# Mycobacterium tuberculosis narX (Nitrate reductase-like protein NarX) [P9WJQ1]

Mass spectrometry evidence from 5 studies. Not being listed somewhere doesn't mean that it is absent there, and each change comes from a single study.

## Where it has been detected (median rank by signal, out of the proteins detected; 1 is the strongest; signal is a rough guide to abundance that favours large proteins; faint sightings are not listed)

  cultured cells	no. 1100 of 2200 (4 studies, 630 to 1200)

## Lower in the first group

  corramycin (0.125x MIC, 5 d) vs DMSO, in Mycobacterium tuberculosis H37Ra cells grown in 7H9 medium with OADC: 4.5x (n=4)
  acid stress pH 4.5 vs pH 6.5, in cell lysate of Mycobacterium tuberculosis clinical isolate S169 cultures: quantified only in pH 6.5 (n=3)
  streptomycin and telaprevir vs streptomycin alone, in cell pellets of Mycobacterium tuberculosis cultures: 1.7x (n=3)